## Pals1 – Protein PALS1, Rattus norvegicus

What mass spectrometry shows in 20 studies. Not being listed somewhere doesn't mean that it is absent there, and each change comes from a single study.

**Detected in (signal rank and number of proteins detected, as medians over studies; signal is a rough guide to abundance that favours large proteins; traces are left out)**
glomerulus [#1300 of 6200 (1 study)]
urine [#860 of 1900 (1 study)]
lung [#2100 of 7600 (2 studies, 2100 to 2200)]
kidney tubules [#2200 of 5900 (1 study)]
kidney [#2400 of 6200 (4 studies, 1600 to 2700)]
neurointermediate lobe of pituitary [#2800 of 7400 (2 studies, 2700 to 2800)]
prostate [#2200 of 3900 (1 study)]
primitive heart tube [#3100 of 7100 (1 study)]
heart primordium [#3100 of 7200 (1 study)]
lateral septum [#2300 of 3800 (1 study)]
spinal cord [#3100 of 6200 (3 studies, 1000 to 4200)]
bone marrow mesenchymal stromal cells [#3500 of 7300 (1 study)]
hippocampus [#3800 of 8500 (2 studies, 3500 to 4100)]
frontal cortex [#3600 of 6700 (1 study)]
cultured neuronal cells [#3600 of 6300 (1 study)]

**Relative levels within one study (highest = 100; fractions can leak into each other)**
lung 100, kidney 75, testis 36

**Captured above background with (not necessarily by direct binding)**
AKAP2 immunoprecipitation vs control IgG — anti-AKAP2 immunoprecipitations from primary rat cardiac fibroblasts — quantified only in AKAP2 IP (n=3)

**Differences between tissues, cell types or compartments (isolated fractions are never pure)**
tubules vs glomeruli, after ex vivo perifusion — Rattus norvegicus — 2.4-fold lower (n=3)
testis vs kidney — Rattus norvegicus — 2-fold lower (n=4)